Saccharomyces cerevisiae PFK26 (6-phosphofructo-2-kinase 1)

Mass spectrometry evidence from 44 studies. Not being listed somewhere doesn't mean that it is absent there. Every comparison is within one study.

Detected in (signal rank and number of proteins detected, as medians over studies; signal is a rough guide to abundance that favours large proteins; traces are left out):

  colonies: rank 780 of 2500 (1 study)
  meiotic cells: rank 1300 of 2600 (1 study)
  cultured cells: rank 1900 of 3500 (28 studies, middle half 1300 to 2200)

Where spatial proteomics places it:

  cytosol: yeast cells

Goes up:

  tunicamycin (4 h) vs untreated [wild-type Saccharomyces cerevisiae cells grown in SCD medium]: quantified only in WT tunicamycin 4 h (n=4)
  ups1Δ vs wild type [Saccharomyces cerevisiae cells grown in synthetic complete glucose medium]: 2.3x (n=4)
  2 h glycerol at 37°C vs glucose, wild type [Saccharomyces cerevisiae BY4741 cells]: 2.6x (n=4)
  2 ug/ml tunicamycin (3 h) vs untreated [whole-cell homogenate of Saccharomyces cerevisiae (strain SSY122) cells grown in SCD medium]: quantified only in tunicamycin (n=3)
  ethanol vs glucose as carbon source, wild type [Saccharomyces cerevisiae cells]: quantified only in WT ethanol (n=4)
  prior heat shock vs no heat shock, 1 h glucose starvation [haploid Saccharomyces cerevisiae cells grown in SCD medium]: 1.5x (n=4)
  prior heat shock vs no heat shock, 20 h glucose starvation [haploid Saccharomyces cerevisiae cells grown in SCD medium]: 1.6x (n=4)

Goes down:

  nitrogen limitation (C/N 30) vs carbon limitation [Saccharomyces cerevisiae chemostat cultures at dilution rate 0.2 per hour]: 1.4x (n=2)
  nitrogen limitation (C/N 50) vs carbon limitation [Saccharomyces cerevisiae chemostat cultures at dilution rate 0.2 per hour]: 1.4x (n=2)
  two-compartment scale-down system with glucose gradients vs single well-mixed chemostat [glucose-limited chemostat cultures of Saccharomyces cerevisiae CEN.PK113-7D]: 1.6x (n=18)
  2 h recovery vs YPE growth, wild type [Saccharomyces cerevisiae cells]: 1.7x (n=3)
  pho81 deletion vs wild type, both under phosphate starvation [Saccharomyces cerevisiae W303-derived yeast cells]: 1.6x (n=3)
  atg13 pho81 double deletion vs wild type, both under phosphate starvation [Saccharomyces cerevisiae W303-derived yeast cells]: 1.7x (n=3)

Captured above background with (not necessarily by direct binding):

  HA-PUB1 WT pull-down vs background control pull-down [anti-HA pull-downs from Saccharomyces cerevisiae cell lysates]: 18x (n=5)
  HA-PUB1 mutant N pull-down vs background control pull-down [anti-HA pull-downs from Saccharomyces cerevisiae cell lysates]: 9.5x (n=5)
  Tpk2-TurboID pull-down vs wild type without TurboID [streptavidin pull-downs from Saccharomyces cerevisiae cells]: quantified only in Tpk2-TurboID (n=2)

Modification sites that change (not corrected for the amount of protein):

  S170 phosphorylation (P40433): 8 days of starvation vs exponential growth, both untreated [Saccharomyces cerevisiae cells grown in SD medium]: quantified only in day 8 untreated (n=3)
  S170 phosphorylation (P40433): nitrogen starvation vs exponential growth, wild type [Saccharomyces cerevisiae wild-type cells grown in synthetic dextrose complete medium]: 1.6x higher (n=6)
  S42 phosphorylation (P40433): 8 days of starvation vs exponential growth, both untreated [Saccharomyces cerevisiae cells grown in SD medium]: quantified only in day 8 untreated (n=3)
  S42 phosphorylation (P40433): nitrogen starvation vs exponential growth, wild type [Saccharomyces cerevisiae wild-type cells grown in synthetic dextrose complete medium]: 7.3x lower (n=6)
  S43 phosphorylation (P40433): 8 days of starvation vs exponential growth, both untreated [Saccharomyces cerevisiae cells grown in SD medium]: quantified only in day 8 untreated (n=3)
  S644 phosphorylation (P40433): rapamycin for 1 h vs untreated, in npr1 deletion cells [Saccharomyces cerevisiae cells grown in synthetic dextrose complete medium]: 2.7x higher (n=3)
  S644 phosphorylation (P40433): nitrogen starvation vs exponential growth, wild type [Saccharomyces cerevisiae wild-type cells grown in synthetic dextrose complete medium]: 2.1x higher (n=6)
  S644 phosphorylation (P40433): starvation vs exponential growth [Saccharomyces cerevisiae BY4741 cells]: 10x higher (n=2)
  S652 phosphorylation (P40433): 8 days of starvation vs exponential growth, both untreated [Saccharomyces cerevisiae cells grown in SD medium]: quantified only in day 8 untreated (n=3)
  S652 phosphorylation (P40433): nitrogen starvation vs exponential growth, wild type [Saccharomyces cerevisiae wild-type cells grown in synthetic dextrose complete medium]: 4x lower (n=6)
  S656 phosphorylation (P40433): nitrogen starvation vs exponential growth, wild type [Saccharomyces cerevisiae wild-type cells grown in synthetic dextrose complete medium]: 1.9x lower (n=6)
  S656 phosphorylation (P40433): starvation vs exponential growth [Saccharomyces cerevisiae BY4741 cells]: 16x higher (n=2)
  S667 phosphorylation (P40433): PKA inhibitor vs untreated, in exponential growth [Saccharomyces cerevisiae cells grown in SD medium]: 2.4x higher (n=3)
  S667 phosphorylation (P40433): 8 days of starvation vs exponential growth, both untreated [Saccharomyces cerevisiae cells grown in SD medium]: 64x higher (n=3)
  S667 phosphorylation (P40433): starvation vs exponential growth [Saccharomyces cerevisiae BY4741 cells]: 6x higher (n=2)
  S671 phosphorylation (P40433): 8 days of starvation vs exponential growth, both untreated [Saccharomyces cerevisiae cells grown in SD medium]: quantified only in day 8 untreated (n=3)
  S795 phosphorylation (P40433): rapamycin for 1 h vs untreated, in npr1 deletion cells [Saccharomyces cerevisiae cells grown in synthetic dextrose complete medium]: 1.6x lower (n=3)
  S795 phosphorylation (P40433): 8 days of starvation vs exponential growth, both untreated [Saccharomyces cerevisiae cells grown in SD medium]: quantified only in day 8 untreated (n=3)
  S795 phosphorylation (P40433): nitrogen starvation vs exponential growth, wild type [Saccharomyces cerevisiae wild-type cells grown in synthetic dextrose complete medium]: 5.3x lower (n=6)
  T157 phosphorylation (P40433): starvation vs exponential growth [Saccharomyces cerevisiae BY4741 cells]: 1.7x higher (n=2)
  T169 phosphorylation (P40433): 8 days of starvation vs exponential growth, both untreated [Saccharomyces cerevisiae cells grown in SD medium]: 2.4x higher (n=3)
  T169 phosphorylation (P40433): nitrogen starvation vs exponential growth, wild type [Saccharomyces cerevisiae wild-type cells grown in synthetic dextrose complete medium]: 1.8x lower (n=6)
  T169 phosphorylation (P40433): starvation vs exponential growth [Saccharomyces cerevisiae BY4741 cells]: 6.9x higher (n=2)
  T648 phosphorylation (P40433): 8 days of starvation vs exponential growth, both untreated [Saccharomyces cerevisiae cells grown in SD medium]: quantified only in day 8 untreated (n=3)